# Oryza sativa CDKF-1, Cyclin-dependent kinase F-1 [Q5Z754]

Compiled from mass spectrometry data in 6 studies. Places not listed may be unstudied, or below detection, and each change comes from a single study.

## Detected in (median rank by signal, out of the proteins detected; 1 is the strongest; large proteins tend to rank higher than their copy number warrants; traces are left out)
  leaf (Oryza sativa with Magnaporthe oryzae)	no. 650 of 2300 (1 study)
  anther	no. 1200 of 2000 (1 study)
  leaf	no. 2500 of 7700 (4 studies, 980 to 4800)
  seed	no. 2300 of 6000 (1 study)
  shoot (Oryza sativa with Rhizoctonia solani)	no. 2000 of 4300 (1 study)
  shoot	no. 2100 of 4300 (1 study)